Title: Putative ABC transporter arginine-binding protein 2 (artI) in Escherichia coli

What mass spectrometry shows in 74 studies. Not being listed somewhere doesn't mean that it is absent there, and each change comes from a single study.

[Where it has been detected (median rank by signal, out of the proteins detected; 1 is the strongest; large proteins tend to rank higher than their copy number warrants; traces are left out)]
  cultured cells (Escherichia coli with Escherichia phage hildybeyeler) — rank 340 of 2400 (1 study)
  biofilm — rank 400 of 2100 (2 studies, 200 to 600)
  cultured cells (Escherichia coli with Piromyces finnis) — rank 360 of 1600 (1 study)
  cultured cells — rank 400 of 1700 (64 studies, middle half 250 to 480)
  cultured cells (Escherichia coli with Escherichia virus T7) — rank 700 of 2700 (1 study)
  adhered cells — rank 550 of 1000 (1 study)
  cultured cells (Escherichia coli with Eggerthella lenta) — rank 710 of 1300 (1 study)
  SNU-C5 cells (Homo sapiens with Escherichia coli) — rank 5500 of 9100 (1 study)

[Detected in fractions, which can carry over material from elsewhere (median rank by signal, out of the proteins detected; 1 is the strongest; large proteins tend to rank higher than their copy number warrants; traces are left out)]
  cultured cells, extracellular vesicles — rank 150 of 660 (2 studies, 92 to 210)
  cultured cells, insoluble fraction — rank 310 of 2100 (1 study)
  culture medium (Escherichia phage lambda with Escherichia coli) — rank 280 of 1500 (1 study)
  cultured cells, soluble fraction — rank 390 of 2100 (1 study)
  cultured cells, protein aggregates — rank 540 of 2400 (1 study)

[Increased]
  L31 deletion vs wild type, in Escherichia coli K-12 MG1655 cells: 1.9x (n=3)
  norvaline added vs no addition, editing-deficient IleRS with clpB deletion, in Escherichia coli K-12 cells: 2.2x (n=4)
  valine added vs no addition, editing-deficient IleRS, in Escherichia coli K-12 cells: 1.6x (n=4)
  norvaline added vs no addition, editing-deficient IleRS, in Escherichia coli K-12 cells: 3.1x (n=4)
  human serum vs RPMI medium, 2 h, in Escherichia coli clinical strain B36 cells: 1.5x (n=6)
  early stationary phase vs exponential phase, in Escherichia coli K-12 DH5α cells grown in M9LB medium: 1.5x (n=3)
  nitroxoline-resistant mutant M7 vs wild type, in Escherichia coli ATCC 25922 grown to early stationary phase in Mueller-Hinton broth: 1.8x (n=4)
  0.95 mM glyphosate from start (chronic) vs vehicle control, in Escherichia coli K-12 MG1655 cultures in minimal medium: 2.1x (n=3)
  argR deletion vs wild type, both in glucose plus casamino acids, in Escherichia coli BW25113 cells grown in M9 minimal medium: 5.5x (n=3)
  glucose plus casamino acids vs glucose only, argR deletion, in Escherichia coli BW25113 cells grown in M9 minimal medium: 4.6x (n=3)
  tolC ybjP double deletion vs wild type, stationary phase, in Escherichia coli BW25113 cells grown in Mueller Hinton broth, stationary phase: 1.7x (n=3)
  Resc4 expression vs natural metC expression, in soluble fraction of E. coli delta metC cells grown in minimal medium to stationary phase: 1.8x (n=3)
  EPEC-0 infection (2 h) vs uninfected, in human SNU-C5 colorectal cancer cells: 5.2x (n=2)
  EPEC-1 infection (2 h) vs uninfected, in human SNU-C5 colorectal cancer cells: 24x (n=2)
  EPEC-2 infection (2 h) vs uninfected, in human SNU-C5 colorectal cancer cells: 18x (n=2)
  EPEC-1 TirAA infection (2 h) vs uninfected, in human SNU-C5 colorectal cancer cells: 28x (n=2)

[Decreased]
  pta mutant vs wild type, in Escherichia coli cells: 1.6x (n=3)
  dnaKJ deletion vs wild type, in Escherichia coli MG1655 cells grown in LB: 2.9x (n=2)
  dnaKJ and lon deletion vs wild type, in Escherichia coli MG1655 cells grown in LB: 4.1x (n=2)
  periplasmic hGH production (OmpA signal peptide) vs empty vector, in Escherichia coli W3110 Δrha cells carrying a rhamnose-inducible expression vector, grown in LB: quantified only in empty vector (n=3)
  periplasmic hGH production (PhoA signal peptide) vs empty vector, in Escherichia coli W3110 Δrha cells carrying a rhamnose-inducible expression vector, grown in LB: quantified only in empty vector (n=3)
  90 min outgrowth vs stationary phase (0 min), in Escherichia coli K-12 cells growing in LB: 1.9x (n=2)
  early stationary phase vs exponential phase, in OOPS interphase (protein-RNA adducts) from UV-cross-linked Escherichia coli K-12 DH5α cells grown in M9LB medium: 1.4x (n=3)
  nitroxoline-resistant mutant M1 vs wild type, in Escherichia coli ATCC 25922 grown to early stationary phase in Mueller-Hinton broth: 1.7x (n=4)
  lon E240K suppressor vs rnpA49 parent, both at 30 C, in Escherichia coli K-12 MG1655 cultures: 1.4x (n=2)
  tusA deletion vs wild type, in Escherichia coli BW25113 cells grown anaerobically in LB with nitrate: 1.7x (n=3)
  evolved K4Me1 vs K4e parental strain, during mevalonate production, in engineered formatotrophic Escherichia coli K4 strains carrying the mevalonate pathway plasmid: 3.3x (n=4)
  evolved K4Me2 vs K4e parental strain, during mevalonate production, in engineered formatotrophic Escherichia coli K4 strains carrying the mevalonate pathway plasmid: 1.6x (n=4)